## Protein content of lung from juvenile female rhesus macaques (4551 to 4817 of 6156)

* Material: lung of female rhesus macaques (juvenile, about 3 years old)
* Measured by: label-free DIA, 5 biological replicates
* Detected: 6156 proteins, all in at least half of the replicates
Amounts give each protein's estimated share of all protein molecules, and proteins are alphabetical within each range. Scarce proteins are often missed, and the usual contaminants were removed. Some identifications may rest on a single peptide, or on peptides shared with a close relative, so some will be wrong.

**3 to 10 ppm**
* A0A1D5Q415
* A0A1D5Q612
* A0A1D5Q736
* A0A1D5Q7I2
* A0A1D5QA16
* A0A1D5QC18
* A0A1D5QGA7
* A0A1D5QIQ3
* A0A1D5QJZ0
* A0A1D5QKR4
* A0A1D5QM15
* A0A1D5QPK3
* A0A1D5QQA0
* A0A1D5QTZ4
* A0A1D5QV47
* A0A1D5QX22
* A0A1D5QXU4
* A0A1D5QYL9
* A0A1D5QZN6
* A0A1D5R039
* A0A1D5R214
* A0A1D5R2V6
* A0A1D5R2Z8
* A0A1D5R5B2
* A0A1D5RC87 TXLNGX
* A0A1D5RCT4
* A0A1D5RG28
* A0A1D5RJU1
* A0A1D5RKR8
* ABCA6 ATP binding cassette subfamily A member 6
* ADIC Complement C1q subcomponent subunit A
* AHCTF1 AT-hook containing transcription factor 1
* AKT2 non-specific serine/threonine protein kinase
* ANAPC13 Anaphase-promoting complex subunit 13
* ANKMY2 Ankyrin repeat and MYND domain-containing protein 2
* ANTXR2 Anthrax toxin receptor
* AP3M2 AP-3 complex subunit mu-2
* ARFGEF2 ADP ribosylation factor guanine nucleotide exchange factor 2
* ASCC2 Activating signal cointegrator 1 complex subunit 2
* ASMTL N-acetylserotonin O-methyltransferase-like protein isoform 1
* B6CJY9 Toll-like receptor 2
* BIN2 Bridging integrator 2
* BRCC3 Lys-63-specific deubiquitinase
* C12H2orf76 Chromosome 12 C2orf76 homolog
* C1H1orf50 Chromosome 1 C1orf50 homolog
* C4H6orf132 Chromosome 4 C6orf132 homolog
* CALHM5 Calcium homeostasis modulator family member 5
* CAND2 Cullin associated and neddylation dissociated 2 (putative)
* CCDC132 Coiled-coil domain-containing protein 132 isoform a
* CD302 CD302 antigen
* CDC16 Cell division cycle 16
* CDC73 Parafibromin
* CDKN1C Cyclin-dependent kinase inhibitor 1C isoform a
* CEP41 Centrosomal protein of 41 kDa
* CFHR2 Complement factor H related 5
* CHD1 Chromodomain helicase DNA binding protein 1
* CHD2 Chromodomain helicase DNA binding protein 2
* CHERP Calcium homeostasis endoplasmic reticulum protein
* CIAPIN1 Anamorsin
* CIC Protein capicua homolog
* COG2 Conserved oligomeric Golgi complex subunit 2
* CORO2B Coronin
* CTCF Transcriptional repressor CTCF
* DAPK1 Death-associated protein kinase 1
* DBR1 Lariat debranching enzyme
* DECR2 Peroxisomal 2,4-dienoyl-CoA reductase [(3E)-enoyl-CoA-producing]
* DEF6 IRF4-binding protein
* DEPTOR DEP domain-containing mTOR-interacting protein
* DHX29 ATP-dependent RNA helicase DHX29
* DNAH7 Dynein axonemal heavy chain 7
* DNAJC5 DnaJ homolog subfamily C member 5
* DOCK1 Dedicator of cytokinesis 1
* EDNRA Endothelin-1 receptor
* EGFL7 Epidermal growth factor-like protein 7
* EGK_00988 Tissue factor
* EGK_01228 Threonine--tRNA ligase, mitochondrial
* EGK_01461 Spectrin alpha chain, erythrocytic 1
* EGK_02132 Translin-associated protein X
* EGK_02524 Tyrosine-protein kinase
* EGK_02589 Ig-like domain-containing protein
* EGK_05987 U4/U6.U5 tri-snRNP-associated 110 kDa protein
* EGK_06042 Menin
* EGK_08824 Phosphoinositide phospholipase C
* EGK_09178 Poly [ADP-ribose] polymerase
* EGK_09518 Metallophosphoesterase 1
* EGK_09583 Colon cancer-associated protein Mic1
* EGK_10349 Armadillo repeat-containing protein 6
* EGK_10754 DNA-directed RNA polymerase I subunit RPA34
* EGK_12111 Phosphoinositide 3-kinase regulatory subunit 4
* EGK_12662 HIRA-interacting protein 3
* EGK_13544 Solute carrier family 12 member 9
* EGK_14503 Kinesin motor domain-containing protein
* EGK_16756 3'-5' RNA helicase YTHDC2
* EGK_16782 Lysyl oxidase homolog
* EGK_20580 Protein LAS1-like protein
* ENOSF1 Mitochondrial enolase superfamily member 1
* EXOSC10 Exosome complex component 10
* EXOSC5 Exosome complex component RRP46
* EXT2 1-aminocyclopropane-1-carboxylate synthase-like protein 1
* F6QAL8
* F6QCX2
* F6QMA3
* F6R8A7
* F6SV99
* F6UQX2
* F6VY69
* F6YLF6
* F6ZWZ7
* F7A2P7 40-kDa huntingtin-associated protein
* F7B9X6
* F7BSY0
* F7E697
* F7EBS1
* F7G9T2
* F7GEI0
* F7GMV9
* F7GRK4
* F7GWL9
* FAM107B Family with sequence similarity 107 member B
* FAM127A Family with sequence similarity 127, member A
* FAM98A Family with sequence similarity 98 member A
* FGD3 FYVE, RhoGEF and PH domain-containing protein 3
* FITM2 Fat storage-inducing transmembrane protein 2
* FKBP15 peptidylprolyl isomerase
* FRYL FRY like transcription coactivator
* FSTL1 Follistatin-related protein 1
* GBF1 Golgi-specific brefeldin A-resistance guanine nucleotide exchange factor 1
* GFM1 Elongation factor G, mitochondrial
* GIGYF2 GRB10 interacting GYF protein 2
* GPR89A G protein-coupled receptor 89A
* H9FPV3
* HAAO 3-hydroxyanthranilate 3,4-dioxygenase
* HDAC6 Protein deacetylase HDAC6
* HDDC3 Guanosine-3',5'-bis(diphosphate) 3'-pyrophosphohydrolase MESH1
* HSPA14 Heat shock 70 kDa protein 14
* IFRD2 Interferon-related developmental regulator 2
* INTS2 Integrator complex subunit 2
* JMJD7 Bifunctional peptidase and (3S)-lysyl hydroxylase JMJD7
* KLHDC4 Kelch domain containing 4
* LARP4B La ribonucleoprotein 4B
* LRATD2 LRAT domain containing 2
* LRCH1 Leucine rich repeats and calponin homology domain containing 1
* LTN1 E3 ubiquitin-protein ligase listerin
* MAIP1 Matrix AAA peptidase interacting protein 1
* MAP1LC3A Microtubule associated protein 1 light chain 3 alpha
* MCF2L Guanine nucleotide exchange factor DBS
* MCL1 Induced myeloid leukemia cell differentiation protein Mcl-1 isoform 1
* MDC1 Mediator of DNA damage checkpoint 1
* METAP1 Methionine aminopeptidase
* MICAL2 F-actin monooxygenase
* MIPEP Mitochondrial intermediate peptidase
* MON2 Protein MON2 homolog
* MPZ Myelin protein P0
* MRAS Muscle RAS onco homolog
* MRPL20 Large ribosomal subunit protein bL20m
* MRPS23 Small ribosomal subunit protein mS23
* MRRF Ribosome-recycling factor, mitochondrial
* MYO5C Myosin VC
* NARS2 Asparaginyl-tRNA synthetase
* NBEAL2 Neurobeachin-like protein 2
* NDUFB5 NADH dehydrogenase [ubiquinone] 1 beta subcomplex subunit 5, mitochondrial
* NEU1 Sialidase-1
* NF2 NF2, moesin-ezrin-radixin like (MERLIN) tumor suppressor
* NGLY1 Peptide-N(4)-(N-acetyl-beta-glucosaminyl)asparagine amidase
* NKX2-1 Thyroid nuclear factor 1
* NPR3 Atrial natriuretic peptide receptor 3
* NTAN1 N-terminal asparagine amidase
* NUDT15 Nucleotide triphosphate diphosphatase NUDT15
* NUFIP2 Nuclear FMR1 interacting protein 2
* NUP62 Nuclear pore glycoprotein p62
* OGA Protein O-GlcNAcase
* OGFOD3 2-oxoglutarate and iron-dependent oxygenase domain-containing protein 3
* OSBPL9 Oxysterol-binding protein
* PAAF1 Proteasomal ATPase associated factor 1
* PAOX Peroxisomal N(1)-acetyl-spermine/spermidine oxidase
* PARP10 Poly [ADP-ribose] polymerase
* PARP9 Poly(ADP-ribose) polymerase family member 9
* PAXX PAXX non-homologous end joining factor
* PDZD11 PDZ domain-containing protein 11
* PES1 Pescadillo homolog
* PEX5 Peroxisomal targeting signal 1 receptor
* PFKFB2 6-phosphofructo-2-kinase/fructose-2,6-bisphosphatase 2
* PHF14 PHD finger protein 14
* PHLDB2 Pleckstrin homology like domain family B member 2
* PI4KA Phosphatidylinositol 4-kinase alpha
* PIGS Phosphatidylinositol glycan anchor biosynthesis class S
* PKN3 Serine/threonine-protein kinase N3
* PKP3 Plakophilin 3
* PLBD2 Phospholipase B-like
* PLLP Plasmolipin
* PNKP Bifunctional polynucleotide phosphatase/kinase
* POFUT2 GDP-fucose protein O-fucosyltransferase 2
* POMGNT2 Protein O-linked-mannose beta-1,4-N-acetylglucosaminyltransferase 2
* PPP1CC Serine/threonine-protein phosphatase
* PPP6R2 Protein phosphatase 6 regulatory subunit 2
* PRKD1 Serine/threonine-protein kinase
* PSMD10 26S proteasome non-ATPase regulatory subunit 10
* PSTPIP2 Proline-serine-threonine phosphatase interacting protein 2
* PTP4A2 protein-tyrosine-phosphatase
* PUS1 Pseudouridylate synthase 1 homolog
* PXDC1 PX domain containing 1
* Q28518 Mannose-binding protein C
* QTRT2 Queuine tRNA-ribosyltransferase accessory subunit 2
* RAE1 Rae1 protein homolog
* RALGAPB Ral GTPase-activating protein subunit beta
* RASSF5 Ras association domain-containing protein 5
* RBBP5 Retinoblastoma-binding protein 5
* RBKS Ribokinase
* RBM26 RNA-binding protein 26
* RELCH RAB11-binding protein RELCH
* RERE Arginine-glutamic acid dipeptide repeats protein
* RETN Resistin
* RIT1 small monomeric GTPase
* RMDN2 Regulator of microtubule dynamics protein 2
* RNF170 E3 ubiquitin-protein ligase RNF170
* RNF20 E3 ubiquitin protein ligase
* RPRD1A Regulation of nuclear pre-mRNA domain-containing protein
* RTL10 G protein subunit beta 1 like
* SDF2L1 SDF2L1
* SEC14L4 SEC14 like lipid binding 4
* SETD3 protein-histidine N-methyltransferase
* SH3GL3 SH3 domain containing GRB2 like 3, endophilin A3
* SH3TC1 SH3 domain and tetratricopeptide repeats 1
* SHBG Sex hormone-binding globulin
* SIAE Sialate O-acetylesterase
* SLC16A3 Solute carrier family 16 member 3
* SLC25A40 Mitochondrial glutathione transporter SLC25A40
* SLC27A1 Arachidonate--CoA ligase
* SLC27A4 Arachidonate--CoA ligase
* SLC29A3 Solute carrier family 29 member 3
* SPART Spartin
* STAT2 Signal transducer and activator of transcription
* STRN4 Striatin-4
* TACSTD1 Epithelial cell adhesion molecule
* TAOK1 non-specific serine/threonine protein kinase
* TBC1D2B TBC1 domain family member 2B
* TBCE Tubulin-specific chaperone E
* TBL2 Transducin beta like 2
* THOC5 THO complex subunit 5
* TIE1 Tyrosine-protein kinase receptor Tie-1
* TIMM44 Mitochondrial import inner membrane translocase subunit TIM44
* TM9SF4 Transmembrane 9 superfamily member
* TMEM126A Transmembrane protein 126A
* TOR1A Torsin
* TOR1B Torsin family 1 member B
* TSEN34 tRNA-splicing endonuclease subunit Sen34
* TUBGCP2 Gamma-tubulin complex component
* TXLNA Alpha-taxilin
* UBE3C Ubiquitin-protein ligase E3C
* UCKL1 Uridine-cytidine kinase
* UNC119B Protein unc-119 homolog B
* USP19 Ubiquitin carboxyl-terminal hydrolase 19
* USP4 Ubiquitin carboxyl-terminal hydrolase
* UTP4 UTP4 small subunit processome component
* VIPAS39 Spermatogenesis-defective protein 39 homolog
* VWA8 von Willebrand factor A domain-containing protein 8
* WDFY4 WDFY family member 4
* WDR7 WD repeat-containing protein 7
* WDR81 WD repeat-containing protein 81
* WISP2 CCN family member 5
* XPO4 Exportin-4
* YEATS2 YEATS domain-containing protein 2
* YME1L1 ATP-dependent zinc metalloprotease YME1L1
* YTHDF1 YTH domain-containing family protein
* ZC3H14 Zinc finger CCCH domain-containing protein 14
* ZDHHC20 Palmitoyltransferase
* ZMYND11 Zinc finger MYND-type containing 11